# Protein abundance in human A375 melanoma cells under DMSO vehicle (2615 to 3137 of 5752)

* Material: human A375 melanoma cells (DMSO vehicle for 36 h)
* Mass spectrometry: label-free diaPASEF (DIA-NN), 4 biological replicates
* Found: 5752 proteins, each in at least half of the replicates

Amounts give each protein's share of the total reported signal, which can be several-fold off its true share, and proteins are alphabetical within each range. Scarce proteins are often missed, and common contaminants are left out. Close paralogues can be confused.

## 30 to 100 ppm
* AAGAB
* AAR2
* ABCC1
* ABR
* ABT1
* ACO1
* ACSS2
* ACSS3
* ADAM10
* ADGRE5
* ADO
* ADPGK
* AGL
* AKAP1
* AKT1S1
* AKT2
* AKT3
* ALAD
* ALDH1B1
* ALG1
* ANAPC1
* ANAPC7
* ANKZF1
* AP2A2
* AP3M1
* APOOL
* ARAP1
* ARHGEF7
* ARID4B
* ARIH1
* ARMC10
* ASCC1
* ATG4B
* ATL3
* ATRX
* AUP1
* B2M
* BABAM1
* BAIAP2L2
* BCAR3
* BICD2
* BIRC6
* BRD3
* BTAF1
* BUD13
* C11orf54
* C1orf122
* C1orf174
* CAAP1
* CARD19
* CASP3
* CASP7
* CASP8
* CAV1
* CBX1
* CCDC43
* CCDC59
* CCDC6
* CCNB1
* CCZ1B/CCZ1
* CD55
* CDC16
* CDC40
* CDH13
* CDK4
* CENPB
* CEP41
* CETN2
* CFDP1
* CHID1
* CHMP2B
* CHTF18
* CLASP1
* CMAS
* CMC2
* CNOT7
* CNOT9
* CNPY3
* COG3
* COG4
* COPS6
* COQ3
* COQ8A
* COQ8B
* CORO1A
* COX7A2L
* CPT1A
* CRLF3
* CRTC1
* CRYBG1
* CSTF1
* CTCF
* CTDSPL2
* CUTC
* CUX1
* CWC27
* CXorf38
* CYP51A1
* DAG1
* DBR1
* DCAF1
* DCAF7
* DCP1A
* DCTN5
* DCTN6
* DCUN1D1
* DDX24
* DDX41
* DDX50
* DDX52
* DDX55
* DENND4C
* DERL1
* DERL2
* DHRS7
* DHX29
* DHX8
* DNAJC2
* DNAJC3
* DNMBP
* DNPH1
* DOCK7
* DPH1
* DPP9
* DPYD
* DST
* DYNC1LI2
* ECHDC1
* ECSIT
* EGFR
* EHBP1L1
* ELP2
* EML2
* ENG
* EPN1
* EPS15
* ERC1
* ERCC6L
* EXOC3
* EYA1
* FAHD1
* FAHD2A
* FAM114A2
* FAM241A
* FANCI
* FAR1
* FCF1
* FECH
* FHL1
* FKBP5
* FKBP9
* FLYWCH2
* FTL
* GAA
* GABPA
* GBE1
* GBF1
* GCFC2
* GDAP1
* GEMIN6
* GINS2
* GMFB
* GMPPB
* GNG2
* GOLGA2
* GOLGA3
* GOLGB1
* GPALPP1
* GPAT4
* GPD1L
* GPN1
* GPR89A/GPR89B
* GPX4
* GSDMD
* GSDME
* GSTM2
* GTF2B
* GTPBP1
* GUK1
* HACL1
* HBS1L
* HDDC2
* HEATR3
* HGH1
* HGS
* HLCS
* HSBP1
* HTRA2
* IDH2
* IFITM3
* IGF2R
* IKBIP
* INF2
* INTS11
* INTS14
* INTS4
* INTS6
* INTS9
* IPO8
* IQGAP3
* IRF2BP1
* IRF2BP2
* IRGQ
* ISG20L2
* ITGA5
* ITGA6
* KDM3B
* KDSR
* KIF4A
* KNOP1
* KNTC1
* LANCL1
* LARP7
* LBR
* LCMT1
* LEO1
* LIMS1
* LNPEP
* LRRC40
* LRWD1
* LSM14B
* LTV1
* LYRM7
* MAGT1
* MAN2B1
* MAP2K3
* MAP2K6
* MAP7D1
* MAPK14
* MARK2
* MBLAC2
* MCRIP1
* MEMO1
* METTL16
* METTL26
* METTL2B
* MFAP1
* MFF
* MGST3
* MIA3
* MIPEP
* MLF2
* MLH1
* MMS19
* MMTAG2
* MOCOS
* MOCS2
* MOV10
* MPHOSPH6
* MPI
* MPRIP
* MRPL10
* MRPL14
* MRPL17
* MRPL18
* MRPL20
* MRPL27
* MRPL3
* MRPL4
* MRPL41
* MRPL42
* MRPL43
* MRPL48
* MRPL55
* MRPL9
* MRPS10
* MRPS15
* MRPS18B
* MRPS28
* MRPS6
* MRPS9
* MRRF
* MTA1
* MTFR1L
* MVB12A
* MYO1B
* MYO6
* MYO9B
* NAA16
* NAA20
* NAB2
* NACC1
* NAGK
* NAPG
* NCS1
* NDUFA7
* NDUFAF4
* NDUFAF7
* NECAP2
* NEDD4
* NEDD4L
* NEMF
* NFIB
* NFU1
* NHERF2
* NIPSNAP1
* NIPSNAP2
* NOB1
* NOL4L
* NOM1
* NOP53
* NOP9
* NR2F6
* NSUN4
* NSUN5
* NT5C3A
* NUCB1
* NUDT19
* NUP188
* NUP58
* NVL
* PARVA
* PAWR
* PBRM1
* PCBD1
* PCBP4
* PDP1
* PDXP
* PEX11B
* PHAX
* PHF5A
* PHF6
* PIK3R2
* PITPNC1
* PKN1
* PLAUR
* PLEKHA5
* PLGRKT
* PLRG1
* PNKD
* PNKP
* POGLUT2
* POLD2
* POLE3
* POLR1G
* POLR2L
* POLR3A
* POLR3D
* POLR3F
* POU2F1
* PPFIA1
* PPIL2
* PPIL3
* PPM1B
* PPP1R10
* PPP1R2
* PPP1R9B
* PPT2
* PRCC
* PRKAR2B
* PRKCA
* PRKCI
* PRKD3
* PROCR
* PRPSAP2
* PSMB8
* PSMG1
* PTK2
* PTP4A1
* PTPN12
* PTPN2
* PUM1
* QTRT2
* RAB3GAP2
* RAB5B
* RABL6
* RAI14
* RAP2C
* RBFOX2
* RBM42
* RBMS1
* RETSAT
* RFC1
* RIC8A
* RIDA
* RING1
* RIOK1
* RIOK2
* RIOX1
* RIOX2
* RMC1
* RNASEH2C
* RNF114
* RNF214
* RPAP1
* RPF1
* RPP40
* RPS19BP1
* RRAGC
* RSF1
* RSRC2
* RTF2
* RWDD1
* SAP30BP
* SARM1
* SCAP
* SCML2
* SCYL2
* SDF2L1
* SDHC
* SEC24D
* SEH1L
* SELENOF
* SEPTIN10
* SEPTIN6
* SH3PXD2B
* SHPK
* SLC12A2
* SLC25A12
* SLC25A17
* SLC2A3
* SLC35B2
* SLC4A1AP
* SLC6A15
* SLC6A6
* SLX9
* SMAP1
* SMAP2
* SMARCA1
* SMC5
* SNAP29
* SNRNP48
* SNX12
* SNX27
* SNX4
* SPAG7
* SPNS1
* SPR
* SPTLC1
* SRA1
* SRGAP2
* SSU72
* STAG1
* STAM
* STAT5B
* STX7
* STXBP3
* SUN2
* SUPT6H
* SUPV3L1
* SV2A
* SVIL
* SWAP70
* SYNM
* SYNPO
* SZRD1
* TACC1
* TACO1
* TAOK1
* TBC1D24
* TFCP2
* THEM4
* THG1L
* THOC5
* THUMPD3
* TIMM17B
* TIMM9
* TJP1
* TJP2
* TMA16
* TMEM11
* TMEM38B
* TNC
* TOR1AIP2
* TOR2A
* TOX4
* TPP1
* TPX2
* TRAPPC11
* TRAPPC8
* TRIM33
* TRIM56
* TRMT1L
* TRMT2A
* TRPV2
* TSSC4
* TST
* TTC9C
* TTI1
* TXNDC9
* UBAP2
* UBASH3B
* UBE2G1
* UBE2G2
* UBE2S
* UBE2T
* UBE3C
* UBE4A
* UBE4B
* UBL4A
* UBLCP1
* UBP1
* UBR5
* UFSP2
* UPF3B
* UPP1
* URB2
* USP15
* USP24
* USP34
* USP9Y
* VPS28
* VPS37B
* WARS2
* WASHC5
* WDR11
* WDR33
* WDR4
* WDR55
* WDR70
* WNK4
* WTAP
* XRCC4
* YIPF4
* YJU2
* YLPM1
* YTHDF1
* ZC3H11A
* ZC3H14
* ZCCHC3
* ZNF638
* ZNHIT2
* ZW10